== Sugars and organic acids in fasting serum of male race-walking athletes ==

Serum taken after an overnight fast from young male race walkers, before exercise, was analysed by targeted reversed-phase tandem mass spectrometry. The panel covers sugars, tricarboxylic acid cycle intermediates, ketone bodies, short-chain fatty acids and breakdown products of branched-chain amino acids.

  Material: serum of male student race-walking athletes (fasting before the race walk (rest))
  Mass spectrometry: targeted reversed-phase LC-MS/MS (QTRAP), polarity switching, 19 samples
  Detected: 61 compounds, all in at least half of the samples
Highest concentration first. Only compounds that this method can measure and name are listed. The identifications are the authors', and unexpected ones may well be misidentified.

rank	compound
1	Glucose
2	Pyruvic acid
3	Citric acid
4	Oxalic acid
5	3-Hydroxybutyric acid
6	3-Hydroxyisobutyric acid
7	Galactose
8	Ketoleucine
9	2-Hydroxybutyric acid
10	2-Oxoglutaric acid
11	cis-Aconitic acid
12	Glyoxylic acid
13	Mannose
14	2-Oxoisovaleric acid
15	3-Methyl-2-oxovaleric acid
16	Acetic acid
17	Threonic acid
18	Oxaloacetic acid
19	2-Hydroxy-3-methylbutyric acid
20	Glyceric acid
21	Gluconic acid
22	Glycolic acid
23	Glutaconic acid
24	Malic acid
25	Galactaric acid
26	Acetoacetic acid
27	Fructose
28	Ribonic acid
29	Ribose
30	Succinic acid
31	2-Oxobutanoic acid
32	Glucaric acid
33	Capric acid
34	Caprylic acid
35	Propionic acid
36	Hydroxyisocaproic acid
37	3,4-Dihydroxybutyric acid
38	Hydroxyisovaleric acid
39	Fumaric acid
40	Glucuronic acid
41	Butyric acid
42	2-Hydroxyadipic acid
43	Caproic acid
44	2-Hydroxyglutaric acid
45	Isovaleric acid
46	Fucose
47	Xylulose
48	Adipic acid
49	Isobutyric acid
50	2-Methylbutyric acid
51	Glutaric acid
52	Erythrose
53	3-Hydroxyglutaric acid
54	Methylmalonic acid
55	Tartaric acid
56	2-Oxoadipic acid
57	2-Hydroxy-2-methylbutyric acid
58	Isocaproic acid
59	3-Methylvaleric acid
60	2-Methylcitric acid
61	3-Hydroxysebacic acid

Glucose dominates, as expected for blood. Pyruvate, citrate and the ketone body 3-hydroxybutyrate follow, together with branched-chain keto acids such as ketoleucine, which derive from leucine, valine and isoleucine breakdown.